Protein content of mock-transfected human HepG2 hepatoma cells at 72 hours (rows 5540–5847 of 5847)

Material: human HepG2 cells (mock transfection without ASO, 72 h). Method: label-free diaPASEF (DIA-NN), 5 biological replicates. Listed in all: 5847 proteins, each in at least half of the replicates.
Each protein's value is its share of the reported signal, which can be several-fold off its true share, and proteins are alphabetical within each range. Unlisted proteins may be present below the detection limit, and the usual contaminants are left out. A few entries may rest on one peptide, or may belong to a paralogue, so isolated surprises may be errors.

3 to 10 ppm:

| Gene | Protein id | Description |
| --- | --- | --- |
| ACAP2 | Q15057 | Arf-GAP with coiled-coil, ANK repeat and PH domain-containing protein 2 |
| ACBD7 | Q8N6N7 | Acyl-CoA-binding domain-containing protein 7 |
| ACTR6 | Q9GZN1 | Actin-related protein 6 |
| AGO1 | Q9UL18 | Protein argonaute-1 |
| ALAS1 | P13196 | 5-aminolevulinate synthase, non-specific, mitochondrial |
| ANAPC16 | Q96DE5 | Anaphase-promoting complex subunit 16 |
| ANKRD13D | Q6ZTN6 | Ankyrin repeat domain-containing protein 13D |
| ARID3B | Q8IVW6 | AT-rich interactive domain-containing protein 3B |
| ARL5B | Q96KC2 | ADP-ribosylation factor-like protein 5B |
| ATP11A | P98196 | Phospholipid-transporting ATPase IH |
| ATP2C1 | P98194 | Calcium-transporting ATPase type 2C member 1 |
| ATP9A | O75110 | Probable phospholipid-transporting ATPase IIA |
| BANP | Q8N9N5 | Protein BANP |
| BIRC5 | O15392 | Baculoviral IAP repeat-containing protein 5 |
| BLOC1S3 | Q6QNY0 | Biogenesis of lysosome-related organelles complex 1 subunit 3 |
| BLOC1S5 | Q8TDH9 | Biogenesis of lysosome-related organelles complex 1 subunit 5 |
| BLOC1S6 | Q9UL45 | Biogenesis of lysosome-related organelles complex 1 subunit 6 |
| C19orf25 | Q9UFG5 | UPF0449 protein C19orf25 |
| C1orf198 | Q9H425 | Uncharacterized protein C1orf198 |
| C3orf38 | Q5JPI3 | Uncharacterized protein C3orf38 |
| C9orf40 | Q8IXQ3 | Uncharacterized protein C9orf40 |
| CADPS2 | Q86UW7 | Calcium-dependent secretion activator 2 |
| CAMK2G | Q13555 | Calcium/calmodulin-dependent protein kinase type II subunit gamma |
| CASTOR2 | A6NHX0 | Cytosolic arginine sensor for mTORC1 subunit 2 |
| CDC42EP4 | Q9H3Q1 | Cdc42 effector protein 4 |
| CDCA5 | Q96FF9 | Sororin |
| CDK13 | Q14004 | Cyclin-dependent kinase 13 |
| CDK17 | Q00537 | Cyclin-dependent kinase 17 |
| CEACAM1 | P13688 | Cell adhesion molecule CEACAM1 |
| CEBPG | P53567 | CCAAT/enhancer-binding protein gamma |
| CHCHD2P9 | Q5T1J5 | Putative coiled-coil-helix-coiled-coil-helix domain-containing protein CHCHD2P9, mitochondrial |
| CLEC3B | P05452 | Tetranectin |
| COQ6 | Q9Y2Z9 | Ubiquinone biosynthesis monooxygenase COQ6, mitochondrial |
| CRADD | P78560 | Death domain-containing protein CRADD |
| CRCP | O75575 | DNA-directed RNA polymerase III subunit RPC9 |
| CROT | Q9UKG9 | Peroxisomal carnitine O-octanoyltransferase |
| CSNK1G3 | Q9Y6M4 | Casein kinase I isoform gamma-3 |
| CTDSPL2 | Q05D32 | CTD small phosphatase-like protein 2 |
| CWF19L2 | Q2TBE0 | CWF19-like protein 2 |
| DCBLD1 | Q8N8Z6 | Discoidin, CUB and LCCL domain-containing protein 1 |
| DCUN1D3 | Q8IWE4 | DCN1-like protein 3 |
| DENND4A | Q7Z401 | C-myc promoter-binding protein |
| DESI1 | Q6ICB0 | Desumoylating isopeptidase 1 |
| DGUOK | Q16854 | Deoxyguanosine kinase, mitochondrial |
| DIAPH2 | O60879 | Protein diaphanous homolog 2 |
| DNAAF2 | Q9NVR5 | Protein kintoun |
| DOLK | Q9UPQ8 | Dolichol kinase |
| DPH3 | Q96FX2 | Diphthamide biosynthesis protein 3 |
| DROSHA | Q9NRR4 | Ribonuclease 3 |
| EAF1 | Q96JC9 | ELL-associated factor 1 |
| EDRF1 | Q3B7T1 | Erythroid differentiation-related factor 1 |
| EHMT1 | Q9H9B1 | Histone-lysine N-methyltransferase EHMT1 |
| EIF4EBP2 | Q13542 | Eukaryotic translation initiation factor 4E-binding protein 2 |
| EMSY | Q7Z589 | BRCA2-interacting transcriptional repressor EMSY |
| EOGT | Q5NDL2 | EGF domain-specific O-linked N-acetylglucosamine transferase |
| ERI1 | Q8IV48 | 3'-5' exoribonuclease 1 |
| ETNK1 | Q9HBU6 | Ethanolamine kinase 1 |
| EYA3 | Q99504 | Protein phosphatase EYA3 |
| FAS | P25445 | Tumor necrosis factor receptor superfamily member 6 |
| FKRP | Q9H9S5 | Ribitol 5-phosphate transferase FKRP |
| FLYWCH2 | Q96CP2 | FLYWCH family member 2 |
| FOXA2 | Q9Y261 | Hepatocyte nuclear factor 3-beta |
| FPGS | Q05932 | Folylpolyglutamate synthase, mitochondrial |
| GFER | P55789 | FAD-linked sulfhydryl oxidase ALR |
| GLMP | Q8WWB7 | Glycosylated lysosomal membrane protein |
| GNPDA2 | Q8TDQ7 | Glucosamine-6-phosphate deaminase 2 |
| GOLT1B | Q9Y3E0 | Vesicle transport protein GOT1B |
| GPAT3 | Q53EU6 | Glycerol-3-phosphate acyltransferase 3 |
| GPN3 | Q9UHW5 | GPN-loop GTPase 3 |
| GREB1 | Q4ZG55 | Protein GREB1 |
| GTF2H5 | Q6ZYL4 | General transcription factor IIH subunit 5 |
| HAUS5 | O94927 | HAUS augmin-like complex subunit 5 |
| HAUS8 | Q9BT25 | HAUS augmin-like complex subunit 8 |
| HEMK2 | Q9Y5N5 | Methyltransferase HEMK2 |
| HERPUD1 | Q15011 | Homocysteine-responsive endoplasmic reticulum-resident ubiquitin-like domain member 1 protein |
| HMGN3 | Q15651 | High mobility group nucleosome-binding domain-containing protein 3 |
| HSPA12B | Q96MM6 | Heat shock 70 kDa protein 12B |
| IBTK | Q9P2D0 | Inhibitor of Bruton tyrosine kinase |
| IFNGR1 | P15260 | Interferon gamma receptor 1 |
| IFT20 | Q8IY31 | Intraflagellar transport protein 20 homolog |
| IL6ST | P40189 | Interleukin-6 receptor subunit beta |
| INTS2 | Q9H0H0 | Integrator complex subunit 2 |
| IPO13 | O94829 | Importin-13 |
| KCTD5 | Q9NXV2 | BTB/POZ domain-containing protein KCTD5 |
| KDM3A | Q9Y4C1 | Lysine-specific demethylase 3A |
| KIF20A | O95235 | Kinesin-like protein KIF20A |
| KIF20B | Q96Q89 | Kinesin-like protein KIF20B |
| KIF3A | Q9Y496 | Kinesin-like protein KIF3A |
| KLHL11 | Q9NVR0 | Kelch-like protein 11 |
| KMT2A | Q03164 | Histone-lysine N-methyltransferase 2A |
| LDLRAP1 | Q5SW96 | Low density lipoprotein receptor adapter protein 1 |
| LIAS | O43766 | Lipoyl synthase, mitochondrial |
| LIMD1 | Q9UGP4 | LIM domain-containing protein 1 |
| MADD | Q8WXG6 | MAP kinase-activating death domain protein |
| MANEAL | Q5VSG8 | Glycoprotein endo-alpha-1,2-mannosidase-like protein |
| MAP3K1 | Q13233 | Mitogen-activated protein kinase kinase kinase 1 |
| MAP4K5 | Q9Y4K4 | Mitogen-activated protein kinase kinase kinase kinase 5 |
| MAPK13 | O15264 | Mitogen-activated protein kinase 13 |
| MASTL | Q96GX5 | Serine/threonine-protein kinase greatwall |
| MBNL1 | Q9NR56 | Muscleblind-like protein 1 |
| MED24 | O75448 | Mediator of RNA polymerase II transcription subunit 24 |
| MED25 | Q71SY5 | Mediator of RNA polymerase II transcription subunit 25 |
| MED29 | Q9NX70 | Mediator of RNA polymerase II transcription subunit 29 |
| MED9 | Q9NWA0 | Mediator of RNA polymerase II transcription subunit 9 |
| MEST | Q5EB52 | Mesoderm-specific transcript homolog protein |
| METTL2B | Q6P1Q9 | tRNA N(3)-cytidine methyltransferase METTL2B |
| MICU1 | Q9BPX6 | Calcium uptake protein 1, mitochondrial |
| MOCS1 | Q9NZB8 | Molybdenum cofactor biosynthesis protein 1 |
| MRFAP1 | Q9Y605 | MORF4 family-associated protein 1 |
| MRPL52 | Q86TS9 | Large ribosomal subunit protein mL52 |
| MTFR1L | Q9H019 | Mitochondrial fission regulator 1-like |
| MTRF1 | O75570 | Peptide chain release factor 1, mitochondrial |
| MTUS1 | Q9ULD2 | Microtubule-associated tumor suppressor 1 |
| MYADM | Q96S97 | Myeloid-associated differentiation marker |
| MYCBP2 | O75592 | E3 ubiquitin-protein ligase MYCBP2 |
| NAA40 | Q86UY6 | N-alpha-acetyltransferase 40 |
| NCOA6 | Q14686 | Nuclear receptor coactivator 6 |
| NCS1 | P62166 | Neuronal calcium sensor 1 |
| NEPRO | Q6NW34 | Nucleolus and neural progenitor protein |
| NFATC2 | Q13469 | Nuclear factor of activated T-cells, cytoplasmic 2 |
| NISCH | Q9Y2I1 | Nischarin |
| NKIRAS2 | Q9NYR9 | NF-kappa-B inhibitor-interacting Ras-like protein 2 |
| NR2C2 | P49116 | Nuclear receptor subfamily 2 group C member 2 |
| NTAN1 | Q96AB6 | Protein N-terminal asparagine amidohydrolase |
| NUS1 | Q96E22 | Dehydrodolichyl diphosphate synthase complex subunit NUS1 |
| OIP5 | O43482 | Protein Mis18-beta |
| OSBPL2 | Q9H1P3 | Oxysterol-binding protein-related protein 2 |
| PALM | O75781 | Paralemmin-1 |
| PANX1 | Q96RD7 | Pannexin-1 |
| PI4KB | Q9UBF8 | Phosphatidylinositol 4-kinase beta |
| PIK3AP1 | Q6ZUJ8 | Phosphoinositide 3-kinase adapter protein 1 |
| PLXNB1 | O43157 | Plexin-B1 |
| POLR2I | P36954 | DNA-directed RNA polymerase II subunit RPB9 |
| PPCDC | Q96CD2 | Phosphopantothenoylcysteine decarboxylase |
| PRKCZ | Q05513 | Protein kinase C zeta type |
| PWWP2A | Q96N64 | PWWP domain-containing protein 2A |
| QSOX1 | O00391 | Sulfhydryl oxidase 1 |
| R3HCC1 | Q9Y3T6 | R3H and coiled-coil domain-containing protein 1 |
| RAB17 | Q9H0T7 | Ras-related protein Rab-17 |
| RASSF4 | Q9H2L5 | Ras association domain-containing protein 4 |
| REPIN1 | Q9BWE0 | DNA-binding protein REPIN1 |
| RFFL | Q8WZ73 | E3 ubiquitin-protein ligase rififylin |
| RIN1 | Q13671 | Ras and Rab interactor 1 |
| RNF181 | Q9P0P0 | E3 ubiquitin-protein ligase RNF181 |
| RSAD1 | Q9HA92 | Radical S-adenosyl methionine domain-containing protein 1, mitochondrial |
| RSBN1 | Q5VWQ0 | Lysine-specific demethylase 9 |
| SASH1 | O94885 | SAM and SH3 domain-containing protein 1 |
| SCAF1 | Q9H7N4 | Splicing factor, arginine/serine-rich 19 |
| SCRN2 | Q96FV2 | Secernin-2 |
| SCYL3 | Q8IZE3 | Protein-associating with the carboxyl-terminal domain of ezrin |
| SELENOO | Q9BVL4 | Protein adenylyltransferase SelO, mitochondrial |
| SERGEF | Q9UGK8 | Secretion-regulating guanine nucleotide exchange factor |
| SERPINE2 | P07093 | Glia-derived nexin |
| SEZ6L2 | Q6UXD5 | Seizure 6-like protein 2 |
| SH2B1 | Q9NRF2 | SH2B adapter protein 1 |
| SH3D19 | Q5HYK7 | SH3 domain-containing protein 19 |
| SHARPIN | Q9H0F6 | Sharpin |
| SHC1 | P29353 | SHC-transforming protein 1 |
| SHROOM1 | Q2M3G4 | Protein Shroom1 |
| SIN3B | O75182 | Paired amphipathic helix protein Sin3b |
| SLC19A1 | P41440 | Reduced folate transporter |
| SLC25A17 | O43808 | Peroxisomal membrane protein PMP34 |
| SLC41A3 | Q96GZ6 | Solute carrier family 41 member 3 |
| SLC6A9 | P48067 | Sodium- and chloride-dependent glycine transporter 1 |
| SLC9A1 | P19634 | Sodium/hydrogen exchanger 1 |
| SMIM12 | Q96EX1 | Small integral membrane protein 12 |
| SP2 | Q02086 | Transcription factor Sp2 |
| SPATS2 | Q86XZ4 | Spermatogenesis-associated serine-rich protein 2 |
| SPRY1 | O43609 | Protein sprouty homolog 1 |
| SS18L1 | O75177 | Calcium-responsive transactivator |
| STK3 | Q13188 | Serine/threonine-protein kinase 3 |
| STX2 | P32856 | Syntaxin-2 |
| STXBP1 | P61764 | Syntaxin-binding protein 1 |
| SZRD1 | Q7Z422 | SUZ RNA-binding domain-containing |
| TAB3 | Q8N5C8 | TGF-beta-activated kinase 1 and MAP3K7-binding protein 3 |
| TADA3 | O75528 | Transcriptional adapter 3 |
| TAF3 | Q5VWG9 | Transcription initiation factor TFIID subunit 3 |
| TAF8 | Q7Z7C8 | Transcription initiation factor TFIID subunit 8 |
| TANK | Q92844 | TRAF family member-associated NF-kappa-B activator |
| TAP2 | Q03519 | Antigen peptide transporter 2 |
| TCEAL1 | Q15170 | Transcription elongation factor A protein-like 1 |
| TCEAL4 | Q96EI5 | Transcription elongation factor A protein-like 4 |
| TCF25 | Q9BQ70 | Ribosome quality control complex subunit TCF25 |
| TIPIN | Q9BVW5 | TIMELESS-interacting protein |
| TMED3 | Q9Y3Q3 | Transmembrane emp24 domain-containing protein 3 |
| TMEM138 | Q9NPI0 | Transmembrane protein 138 |
| TMEM181 | Q9P2C4 | Transmembrane protein 181 |
| TMEM237 | Q96Q45 | Transmembrane protein 237 |
| TMEM256 | Q8N2U0 | Transmembrane protein 256 |
| TMEM51 | Q9NW97 | Transmembrane protein 51 |
| TMEM59 | Q9BXS4 | Transmembrane protein 59 |
| TMEM68 | Q96MH6 | DGAT1/2-independent enzyme synthesizing storage lipids |
| TMEM87B | Q96K49 | Transmembrane protein 87B |
| TOMM7 | Q9P0U1 | Mitochondrial import receptor subunit TOM7 homolog |
| TOR4A | Q9NXH8 | Torsin-4A |
| TOX3 | O15405 | TOX high mobility group box family member 3 |
| TRIM11 | Q96F44 | E3 ubiquitin-protein ligase TRIM11 |
| TRIM4 | Q9C037 | E3 ubiquitin-protein ligase TRIM4 |
| TRPC4AP | Q8TEL6 | Short transient receptor potential channel 4-associated protein |
| TUBGCP6 | Q96RT7 | Gamma-tubulin complex component 6 |
| TUSC2 | O75896 | Tumor suppressor candidate 2 |
| TUT1 | Q9H6E5 | Speckle targeted PIP5K1A-regulated poly(A) polymerase |
| UBE2F | Q969M7 | NEDD8-conjugating enzyme UBE2F |
| UBE2T | Q9NPD8 | Ubiquitin-conjugating enzyme E2 T |
| USF2 | Q15853 | Upstream stimulatory factor 2 |
| WDR59 | Q6PJI9 | GATOR2 complex protein WDR59 |
| WHR1 | P49842 | Winged helix repair factor 1 |
| WIPI1 | Q5MNZ9 | WD repeat domain phosphoinositide-interacting protein 1 |
| WNK2 | Q9Y3S1 | Serine/threonine-protein kinase WNK2 |
| YIPF1 | Q9Y548 | Protein YIPF1 |
| YOD1 | Q5VVQ6 | Ubiquitin thioesterase OTU1 |
| ZBTB14 | O43829 | Zinc finger and BTB domain-containing protein 14 |
| ZBTB7A | O95365 | Zinc finger and BTB domain-containing protein 7A |
| ZCRB1 | Q8TBF4 | Zinc finger CCHC-type and RNA-binding motif-containing protein 1 |
| ZFAND1 | Q8TCF1 | AN1-type zinc finger protein 1 |
| ZNF143 | P52747 | Zinc finger protein 143 |
| ZNF574 | Q6ZN55 | Zinc finger protein 574 |
| ZNF629 | Q9UEG4 | Zinc finger protein 629 |
| ZNF644 | Q9H582 | Zinc finger protein 644 |
| ZNG1E | Q5RIA9 | Zinc-regulated GTPase metalloprotein activator 1E |
| ZNHIT2 | Q9UHR6 | Zinc finger HIT domain-containing protein 2 |
| ZYG11B | Q9C0D3 | Protein zyg-11 homolog B |

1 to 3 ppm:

| Gene name | Accession | Protein |
| --- | --- | --- |
| ADAP1 | O75689 | Arf-GAP with dual PH domain-containing protein 1 |
| ALKBH1 | Q13686 | Nucleic acid dioxygenase ALKBH1 |
| ALKBH7 | Q9BT30 | Alpha-ketoglutarate-dependent dioxygenase alkB homolog 7, mitochondrial |
| AP5S1 | Q9NUS5 | AP-5 complex subunit sigma-1 |
| ARFGEF3 | Q5TH69 | Brefeldin A-inhibited guanine nucleotide-exchange protein 3 |
| BRD7 | Q9NPI1 | Bromodomain-containing protein 7 |
| C1orf174 | Q8IYL3 | UPF0688 protein C1orf174 |
| CASP4 | P49662 | Caspase-4 |
| CASP9 | P55211 | Caspase-9 |
| CBR4 | Q8N4T8 | 3-oxoacyl-[acyl-carrier-protein] reductase |
| CD44 | P16070 | CD44 antigen |
| CD7 | P09564 | T-cell antigen CD7 |
| CHAF1A | Q13111 | Chromatin assembly factor 1 subunit A |
| CLSTN1 | O94985 | Calsyntenin-1 |
| DGKZ | Q13574 | Diacylglycerol kinase zeta |
| DHX32 | Q7L7V1 | Putative pre-mRNA-splicing factor ATP-dependent RNA helicase DHX32 |
| DSCC1 | Q9BVC3 | Sister chromatid cohesion protein DCC1 |
| EBAG9 | O00559 | Receptor-binding cancer antigen expressed on SiSo cells |
| ECD | O95905 | Protein ecdysoneless homolog |
| EHBP1L1 | Q8N3D4 | EH domain-binding protein 1-like protein 1 |
| FOXO1 | Q12778 | Forkhead box protein O1 |
| GZF1 | Q9H116 | GDNF-inducible zinc finger protein 1 |
| HAUS7 | Q99871 | HAUS augmin-like complex subunit 7 |
| HSCB | Q8IWL3 | Iron-sulfur cluster co-chaperone protein HscB |
| IRAK1 | P51617 | Interleukin-1 receptor-associated kinase 1 |
| KIF13A | Q9H1H9 | Kinesin-like protein KIF13A |
| LEPROT | O15243 | Leptin receptor gene-related protein |
| LIPT1 | Q9Y234 | Lipoyl amidotransferase LIPT1, mitochondrial |
| LRP10 | Q7Z4F1 | Low-density lipoprotein receptor-related protein 10 |
| MANBAL | Q9NQG1 | Protein MANBAL |
| MCL1 | Q07820 | Induced myeloid leukemia cell differentiation protein Mcl-1 |
| MCRIP2 | Q9BUT9 | MAPK regulated corepressor interacting protein 2 |
| MCUR1 | Q96AQ8 | Mitochondrial calcium uniporter regulator 1 |
| MLF2 | Q15773 | Myeloid leukemia factor 2 |
| MT-CO3 | P00414 | Cytochrome c oxidase subunit 3 |
| MTFR1 | Q15390 | Mitochondrial fission regulator 1 |
| MTSS2 | Q765P7 | Protein MTSS 2 |
| NBEAL1 | Q6ZS30 | Neurobeachin-like protein 1 |
| NFKBIA | P25963 | NF-kappa-B inhibitor alpha |
| NFKBIE | O00221 | NF-kappa-B inhibitor epsilon |
| NOL3 | O60936 | Nucleolar protein 3 |
| NSMAF | Q92636 | Protein FAN |
| P2RX4 | Q99571 | P2X purinoceptor 4 |
| PASK | Q96RG2 | PAS domain-containing serine/threonine-protein kinase |
| PCYT1B | Q9Y5K3 | Choline-phosphate cytidylyltransferase B |
| PDK2 | Q15119 | [Pyruvate dehydrogenase (acetyl-transferring)] kinase isozyme 2, mitochondrial |
| PHF2 | O75151 | Lysine-specific demethylase PHF2 |
| PIGO | Q8TEQ8 | GPI ethanolamine phosphate transferase 3, catalytic subunit |
| PIK3CB | P42338 | Phosphatidylinositol 4,5-bisphosphate 3-kinase catalytic subunit beta isoform |
| PRKD2 | Q9BZL6 | Serine/threonine-protein kinase D2 |
| PRKD3 | O94806 | Serine/threonine-protein kinase D3 |
| PRRC2B | Q5JSZ5 | Protein PRRC2B |
| RAB3IP | Q96QF0 | Rab-3A-interacting protein |
| RC3H1 | Q5TC82 | Roquin-1 |
| RETREG2 | Q8NC44 | Reticulophagy regulator 2 |
| RNF170 | Q96K19 | E3 ubiquitin-protein ligase RNF170 |
| SALL2 | Q9Y467 | Sal-like protein 2 |
| SAMD4B | Q5PRF9 | Protein Smaug homolog 2 |
| SDSL | Q96GA7 | Serine dehydratase-like |
| SHROOM2 | Q13796 | Protein Shroom2 |
| SKI | P12755 | Ski oncogene |
| SLC38A9 | Q8NBW4 | Neutral amino acid transporter 9 |
| SLC6A11 | P48066 | Sodium- and chloride-dependent GABA transporter 3 |
| SLC7A6 | Q92536 | Y+L amino acid transporter 2 |
| SMUG1 | Q53HV7 | Single-strand selective monofunctional uracil DNA glycosylase |
| SNUPN | O95149 | Snurportin-1 |
| SP1 | P08047 | Transcription factor Sp1 |
| SPC24 | Q8NBT2 | Kinetochore protein Spc24 |
| TBX3 | O15119 | T-box transcription factor TBX3 |
| TDRKH | Q9Y2W6 | Tudor and KH domain-containing protein |
| TENT4B | Q8NDF8 | Terminal nucleotidyltransferase 4B |
| TGFBR1 | P36897 | TGF-beta receptor type-1 |
| TMEM41B | Q5BJD5 | Transmembrane protein 41B |
| TNFRSF10A | O00220 | Tumor necrosis factor receptor superfamily member 10A |
| TRPV2 | Q9Y5S1 | Transient receptor potential cation channel subfamily V member 2 |
| TSEN15 | Q8WW01 | tRNA-splicing endonuclease subunit Sen15 |
| TTC33 | Q6PID6 | Tetratricopeptide repeat protein 33 |
| WIPI2 | Q9Y4P8 | WD repeat domain phosphoinositide-interacting protein 2 |
| ZER1 | Q7Z7L7 | Protein zer-1 homolog |
| ZNF316 | A6NFI3 | Zinc finger protein 316 |

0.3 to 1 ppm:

| Gene | Accession | Protein |
| --- | --- | --- |
| BNIP3 | Q12983 | BCL2/adenovirus E1B 19 kDa protein-interacting protein 3 |
| CCDC82 | Q8N4S0 | Coiled-coil domain-containing protein 82 |
| ERF | P50548 | ETS domain-containing transcription factor ERF |
| LEPROTL1 | O95214 | Leptin receptor overlapping transcript-like 1 |
| TSPAN7 | P41732 | Tetraspanin-7 |
| UTP23 | Q9BRU9 | rRNA-processing protein UTP23 homolog |